## Whole-cell proteome of cultured Treponema medium [1-155 of 931]

Treponema medium includes a human oral pathogen from subgingival dental plaque and related strains from bovine digital dermatitis lesions. Cultured cells were lysed in SDS, digested with trypsin and analysed by shotgun LC-MS/MS against predicted T. medium proteins. The source does not say which strain these runs came from.

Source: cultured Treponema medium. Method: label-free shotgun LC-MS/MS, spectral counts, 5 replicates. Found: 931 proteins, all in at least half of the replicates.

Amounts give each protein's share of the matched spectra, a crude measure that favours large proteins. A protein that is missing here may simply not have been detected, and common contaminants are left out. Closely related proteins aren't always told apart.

1. HMPREF9195_00118, ABC transporter substrate-binding protein PnrA-like domain-containing protein [A0AA87THL6]: 19000 ppm
2. HMPREF9195_01433, Glutaconyl-CoA decarboxylase subunit alpha [A0AA87TER5]: 12000 ppm
3. HMPREF9195_01391, Multiple sugar transport system substrate-binding protein [A0AA87NRL8]: 12000 ppm
4. HMPREF9195_01649, Extracellular solute-binding protein [A0AA87TEN7]: 11000 ppm
5. HMPREF9195_01618, Cytoplasmic filament protein A [A0AA87TEN0]: 9900 ppm
6. HMPREF9195_00521, ABC transporter substrate-binding protein [A0AA87NSU5]: 9300 ppm
7. HMPREF9195_00555, 2',3'-cyclic-nucleotide 2'-phosphodiesterase/3'-nucleotidase [A0AA87TFS9]: 9000 ppm
8. groEL, Chaperonin GroEL [A0AA87TFM2]: 8700 ppm, detected in 4 of 5
9. HMPREF9195_01199, Glucose/galactose-binding lipoprotein [A0AA87NS62]: 8700 ppm
10. HMPREF9195_01411, 5'-Nucleotidase C-terminal domain-containing protein [A0AA87NRB0]: 8500 ppm
11. HMPREF9195_00429, Uncharacterized protein [A0AA87NTM1]: 8000 ppm
12. dnaK, Chaperone protein DnaK [A0AA87TFF2]: 7600 ppm, detected in 4 of 5
13. HMPREF9195_00206, Pyruvate:ferredoxin (Flavodoxin) oxidoreductase [A0AA87NRN2]: 7500 ppm, detected in 4 of 5
14. HMPREF9195_01459, Pyruvate, phosphate dikinase [A0AA87NQM2]: 7400 ppm, detected in 4 of 5
15. HMPREF9195_01189, ABC transporter substrate-binding protein PnrA-like domain-containing protein [A0AA87NRV4]: 7200 ppm
16. HMPREF9195_00983, Major surface protein [A0AA87NTL4]: 6900 ppm
17. HMPREF9195_00535, Peptidase Do [A0AA87NSB3]: 6700 ppm
18. HMPREF9195_01266, Solute-binding protein family 5 domain-containing protein [A0AA87NS15]: 6500 ppm
19. HMPREF9195_00383, S-adenosyl-l-methionine hydroxide adenosyltransferase C-terminal domain-containing protein [A0AA87TH62]: 6300 ppm
20. HMPREF9195_02104, Flagellar filament outer layer protein [A0AA87TE87]: 6300 ppm
21. HMPREF9195_01869, 4-hydroxybutyryl-CoA dehydratase/vinylacetyl-CoA-Delta-isomerase [A0AA87NQI7]: 6200 ppm, detected in 3 of 5
22. HMPREF9195_01375, Ig-like domain-containing protein [A0AA87TGB8]: 6100 ppm
23. HMPREF9195_01444, Lipoprotein [A0AA87NQL0]: 6000 ppm
24. HMPREF9195_01118, BIG2 domain-containing protein [A0AA87TEW6]: 6000 ppm
25. HMPREF9195_00510, Ig-like domain-containing protein [A0AA87TFS6]: 6000 ppm
26. HMPREF9195_00385, Flagellin [A0AA87NND2]: 5700 ppm
27. HMPREF9195_01701, Solute-binding protein family 5 domain-containing protein [A0AA87NNS8]: 5700 ppm
28. HMPREF9195_00024, Phosphate/phosphite/phosphonate ABC transporter, periplasmic binding protein [A0AA87TFY4]: 5200 ppm
29. HMPREF9195_01660, Alpha-2-macroglobulin domain-containing protein [A0AA87NR55]: 5100 ppm
30. clpB, Chaperone protein ClpB [A0AA87TF51]: 5000 ppm, detected in 3 of 5
31. HMPREF9195_00885, OmpA-like domain-containing protein [A0AA87NSX2]: 4900 ppm
32. HMPREF9195_00103, Cadherin domain-containing protein [A0AA87THL0]: 4600 ppm
33. HMPREF9195_00325, Methyl-accepting chemotaxis protein [A0AA87NN47]: 4400 ppm
34. HMPREF9195_01616, Pyruvate, phosphate dikinase [A0AA87NSD1]: 4300 ppm, detected in 4 of 5
35. HMPREF9195_00152, Probable sugar-binding periplasmic protein [A0AA87NSF0]: 4300 ppm
36. HMPREF9195_02372, Lipoprotein [A0AA87NN64]: 4300 ppm
37. HMPREF9195_00857, Lipoprotein [A0AA87NMN1]: 4200 ppm
38. HMPREF9195_00010, BIG2 domain-containing protein [A0AA87TFW0]: 4200 ppm
39. HMPREF9195_01512, Uncharacterized protein [A0AA87NTU1]: 4100 ppm
40. HMPREF9195_00111, Lipoprotein [A0AA87NTA4]: 4100 ppm
41. hppA, Putative K(+)-stimulated pyrophosphate-energized sodium pump [A0AA87NN75]: 4000 ppm
42. HMPREF9195_00560, Uncharacterized protein [A0AA87NNN3]: 3900 ppm
43. HMPREF9195_01529, Bacterial repeat domain-containing protein [A0AA87TEI9]: 3800 ppm
44. tuf, Elongation factor Tu [A0AA87NW34]: 3800 ppm
45. HMPREF9195_00674, Fibronectin type-III domain-containing protein [A0AA87NW58]: 3700 ppm
46. HMPREF9195_01345, Outer membrane protein assembly factor BamA [A0AA87NRY2]: 3700 ppm
47. HMPREF9195_00015, Flagellar filament outer layer protein FlaA [A0AA87NS52]: 3600 ppm
48. HMPREF9195_02351, TAXI family TRAP transporter solute receptor [A0AA87TDX4]: 3600 ppm
49. groL, Chaperonin GroEL [A0A0B7GQ81]: 3600 ppm
50. HMPREF9195_00888, Uncharacterized protein [A0AA87NR89]: 3400 ppm
51. HMPREF9195_02062, 4Fe-4S ferredoxin-type domain-containing protein [A0AA87TFS3]: 3300 ppm, detected in 3 of 5
52. HMPREF9195_02279, Uncharacterized protein [A0AA87TE37]: 3200 ppm
53. HMPREF9195_02129, Maltodextrin-binding protein [A0AA87NKD9]: 3200 ppm
54. HMPREF9195_01153, C4-dicarboxylate anaerobic carrier [A0AA87NS42]: 3200 ppm
55. HMPREF9195_01508, Lipoprotein [A0AA87NQS1]: 3200 ppm
56. HMPREF9195_00459, Carbamoyltransferase YgeW [A0AA87TH88]: 3200 ppm, detected in 4 of 5
57. P21989, Flagellar filament 33 kDa core protein: 3100 ppm
58. HMPREF9195_01151, Ornithine carbamoyltransferase [A0AA87TEX5]: 3100 ppm, detected in 4 of 5
59. HMPREF9195_02074, ArgE/DapE family peptidase [A0AA87TE75]: 3100 ppm, detected in 4 of 5
60. HMPREF9195_01426, D-lactate dehydrogenase [A0AA87NM46]: 3100 ppm, detected in 4 of 5
61. HMPREF9195_00090, Electron transfer flavoprotein subunit alpha [A0AA87NNY1]: 3000 ppm
62. HMPREF9195_00088, Cyclohex-1-ene-1-carbonyl-CoA dehydrogenase [A0AA87THK4]: 3000 ppm
63. HMPREF9195_00197, DUF5723 domain-containing protein [A0AA87TFG8]: 3000 ppm
64. HMPREF9195_01236, Flagellin [A0AA87NQR5]: 3000 ppm
65. HMPREF9195_00873, DUF1565 domain-containing protein [A0AA87NR68]: 2900 ppm, detected in 3 of 5
66. HMPREF9195_00934, Lipoprotein [A0AA87NRF3]: 2900 ppm
67. HMPREF9195_01846, PpiC domain-containing protein [A0AA87TEE2]: 2900 ppm
68. HMPREF9195_01319, Lipoprotein [A0AA87NMA6]: 2900 ppm
69. HMPREF9195_00632, Molybdate ABC transporter, periplasmic molybdate-binding protein [A0AA87TFT7]: 2900 ppm
70. HMPREF9195_00458, Peptidase M20 dimerisation domain-containing protein [A0AA87TFN8]: 2900 ppm
71. HMPREF9195_01783, Protein QmcA [A0AA87TEC0]: 2900 ppm
72. HMPREF9195_01204, Autotransporter domain-containing protein [A0AA87NRW3]: 2800 ppm
73. HMPREF9195_01860, HAMP domain-containing protein [A0AA87TEF3]: 2700 ppm
74. HMPREF9195_00529, Periplasmic binding protein domain-containing protein [A0AA87NTS4]: 2700 ppm
75. fda, Fructose-bisphosphate aldolase class 1 [A0AA87NQC8]: 2700 ppm, detected in 3 of 5
76. HMPREF9195_02299, Glutamate dehydrogenase [A0AA87NKC4]: 2700 ppm, detected in 3 of 5
77. HMPREF9195_00144, Lipoprotein [A0AA87TG13]: 2600 ppm
78. HMPREF9195_00119, ABC transporter domain-containing protein [A0AA87NUA9]: 2600 ppm
79. HMPREF9195_00107, Signal peptidase I [A0AA87NSA9]: 2600 ppm
80. HMPREF9195_02336, GumN family protein [A0AA87TDW6]: 2600 ppm
81. HMPREF9195_00180, Leucine rich repeat-containing protein [A0AA87TG20]: 2600 ppm
82. HMPREF9195_01431, Glutaconate CoA-transferase subunit A [A0AA87NU66]: 2600 ppm
83. HMPREF9195_01873, 4-hydroxybutyrate CoA-transferase [A0AA87NTL5]: 2600 ppm, detected in 3 of 5
84. HMPREF9195_01905, Uncharacterized protein [A0AA87TEF7]: 2500 ppm
85. HMPREF9195_01427, Sodium/glutamate symporter [A0AA87NRC1]: 2500 ppm, detected in 4 of 5
86. HMPREF9195_00920, Uncharacterized protein [A0AA87NTH5]: 2500 ppm
87. HMPREF9195_01532, Alcohol dehydrogenase iron-type/glycerol dehydrogenase GldA domain-containing protein [A0AA87TG55]: 2400 ppm
88. HMPREF9195_00864, P83100 family protein [A0AA87NV34]: 2400 ppm, detected in 3 of 5
89. HMPREF9195_01972, Methyl-accepting transducer domain-containing protein [A0AA87NPC6]: 2300 ppm
90. tufA, Elongation factor Tu [A0A0B7GXP9]: 2300 ppm, detected in 4 of 5
91. HMPREF9195_00249, Lipoprotein [A0AA87NRG9]: 2300 ppm
92. HMPREF9195_02081, ABC3 transporter permease protein domain-containing protein [A0AA87NNP9]: 2300 ppm
93. HMPREF9195_00863, Selenium-dependent molybdenum hydroxylase 1 [A0AA87NTT9]: 2300 ppm, detected in 3 of 5
94. HMPREF9195_02240, 34 kDa membrane antigen [A0AA87NND5]: 2300 ppm
95. HMPREF9195_01424, Methyl-accepting chemotaxis protein [A0AA87NLM5]: 2200 ppm
96. HMPREF9195_01861, FecR protein domain-containing protein [A0AA87TEE5]: 2200 ppm, detected in 4 of 5
97. HMPREF9195_01034, Outer membrane efflux protein [A0AA87TF86]: 2200 ppm
98. HMPREF9195_01806, AbgT transporter [A0AA87NP02]: 2200 ppm
99. flhA, Flagellar biosynthesis protein FlhA [A0AA87TEL3]: 2200 ppm
100. HMPREF9195_02195, Methyl-accepting chemotaxis protein [A0AA87NPN1]: 2200 ppm
101. HMPREF9195_01187, Glyceraldehyde-3-phosphate dehydrogenase [A0AA87NQA6]: 2200 ppm, detected in 4 of 5
102. HMPREF9195_00806, Peptidyl-prolyl cis-trans isomerase [A0AA87TFA8]: 2100 ppm
103. HMPREF9195_01524, HEAT repeat domain-containing protein [A0AA87NPX7]: 2100 ppm
104. HMPREF9195_00473, Uncharacterized protein [A0AA87TFP1]: 2100 ppm
105. HMPREF9195_00266, Nucleotide sugar dehydrogenase [A0AA87NT00]: 2100 ppm, detected in 4 of 5
106. HMPREF9195_02248, Flagellar M-ring protein FliF [A0AA87TE27]: 2100 ppm
107. HMPREF9195_01548, Dentilisin complex subunit PrcA [A0AA87NR84]: 2100 ppm
108. HMPREF9195_00879, Endonuclease/exonuclease/phosphatase domain-containing protein [A0AA87NV39]: 2100 ppm
109. HMPREF9195_01723, Elongation factor G [A0AA87TE98]: 2100 ppm, detected in 3 of 5
110. HMPREF9195_01565, Motility protein A [A0AA87NL93]: 2100 ppm
111. HMPREF9195_00401, SSD domain-containing protein [A0AA87NNA2]: 2100 ppm
112. HMPREF9195_02376, Glycosyl hydrolase family 13 catalytic domain-containing protein [A0AA87NNQ5]: 2000 ppm, detected in 3 of 5
113. HMPREF9195_00954, Cytosol non-specific dipeptidase [A0AA87TF44]: 2000 ppm, detected in 3 of 5
114. HMPREF9195_00014, Flagellar filament outer layer protein FlaA [A0AA87NNU0]: 2000 ppm
115. aspS, Aspartate--tRNA(Asp/Asn) ligase [A0AA87TEY6]: 2000 ppm, detected in 3 of 5
116. HMPREF9195_01478, Uncharacterized protein [A0AA87NQQ0]: 2000 ppm
117. HMPREF9195_00594, Ferritin/DPS domain-containing protein [A0AA87NTL7]: 2000 ppm, detected in 4 of 5
118. HMPREF9195_00869, Fe/B12 periplasmic-binding domain-containing protein [A0AA87TGX8]: 2000 ppm
119. HMPREF9195_01856, Methyl-accepting transducer domain-containing protein [A0AA87NRM8]: 2000 ppm
120. HMPREF9195_01802, Probable sugar-binding periplasmic protein [A0AA87TFX1]: 2000 ppm
121. HMPREF9195_02280, FecR protein domain-containing protein [A0AA87TE38]: 2000 ppm
122. atpA, V-type ATP synthase alpha chain [A0AA87NS60]: 2000 ppm, detected in 3 of 5
123. HMPREF9195_00377, Phosphate acetyltransferase [A0AA87NUD3]: 2000 ppm, detected in 3 of 5
124. HMPREF9195_00543, pyridoxal kinase [A0AA87THB8]: 2000 ppm
125. cmk, Cytidylate kinase [A0AA87NSD3]: 2000 ppm, detected in 3 of 5
126. HMPREF9195_00262, Soluble ligand binding domain-containing protein [A0AA87NN48]: 1900 ppm
127. HMPREF9195_00652, PpiC domain-containing protein [A0AA87NS34]: 1900 ppm, detected in 3 of 5
128. HMPREF9195_00177, Lipoprotein [A0AA87TG25]: 1900 ppm
129. HMPREF9195_01550, TonB-dependent receptor [A0AA87NL83]: 1900 ppm
130. HMPREF9195_01443, BON domain-containing protein [A0AA87NQD0]: 1900 ppm
131. HMPREF9195_02029, CobW C-terminal domain-containing protein [A0AA87TE72]: 1900 ppm
132. HMPREF9195_01507, DNA-directed RNA polymerase subunit delta [A0AA87NLR2]: 1900 ppm
133. HMPREF9195_00089, Electron transfer flavoprotein alpha/beta-subunit N-terminal domain-containing protein [A0AA87NU80]: 1900 ppm, detected in 4 of 5
134. HMPREF9195_00071, Ig-like domain-containing protein [A0AA87TFY7]: 1900 ppm
135. HMPREF9195_00358, Lipoprotein [A0AA87NT64]: 1900 ppm
136. fldB, 2-hydroxyacyl-CoA dehydratase subunit D [A0A0B7GS50]: 1900 ppm
137. HMPREF9195_01888, Outer membrane protein beta-barrel domain-containing protein [A0AA87NTM2]: 1900 ppm
138. HMPREF9195_00486, Glycine/betaine/sarcosine/D-proline reductase family selenoprotein B [A0AA87TFR0]: 1900 ppm, detected in 4 of 5
139. HMPREF9195_02196, AMP-dependent synthetase/ligase domain-containing protein [A0AA87NNZ4]: 1900 ppm, detected in 4 of 5
140. HMPREF9195_01129, Extracellular solute-binding protein [A0AA87NQK7]: 1800 ppm
141. HMPREF9195_00503, Malate dehydrogenase (Oxaloacetate-decarboxylating) [A0AA87NTG2]: 1800 ppm, detected in 3 of 5
142. HMPREF9195_01260, Aldehyde oxidase/xanthine dehydrogenase a/b hammerhead domain-containing protein [A0AA87TGM8]: 1800 ppm, detected in 3 of 5
143. HMPREF9195_01440, Treponemal membrane protein A [A0AA87NPU8]: 1800 ppm
144. HMPREF9195_00362, Sec translocon accessory complex subunit YajC [A0AA87NVK5]: 1800 ppm
145. HMPREF9195_00703, Methyl-accepting chemotaxis protein [A0AA87TFD2]: 1800 ppm
146. HMPREF9195_01621, Acetyl-CoA C-acetyltransferase [A0AA87TEM2]: 1800 ppm, detected in 3 of 5
147. HMPREF9195_01423, Band 7 domain-containing protein [A0AA87NLM6]: 1800 ppm
148. HMPREF9195_00522, Uncharacterized protein [A0AA87NUL4]: 1800 ppm
149. HMPREF9195_00191, MFS transporter, AGZA family, xanthine/uracil permease [A0AA87NNU5]: 1800 ppm
150. tsf, Elongation factor Ts [A0AA87TEG1]: 1700 ppm, detected in 3 of 5
151. HMPREF9195_02080, ABC3 transporter permease C-terminal domain-containing protein [A0AA87NKJ6]: 1700 ppm
152. HMPREF9195_01291, BIG2 domain-containing protein [A0AA87NSU6]: 1700 ppm
153. proS, Proline--tRNA ligase [A0AA87NRP9]: 1700 ppm, detected in 4 of 5
154. HMPREF9195_02241, FTR1 family protein [A0AA87NKS6]: 1700 ppm
155. rplL, Large ribosomal subunit protein bL12 [A0A0B7GZL7]: 1700 ppm

Substrate-binding proteins of ABC transporters dominate the top: PnrA-like, sugar-binding, glucose/galactose-binding and peptide-binding (family 5) proteins, along with several lipoproteins. Surface proteins with Ig-like, BIG2, cadherin and fibronectin type-III domains are also prominent, as are the chaperones GroEL, DnaK and ClpB. The strain is unspecified, so the list may not represent a single isolate.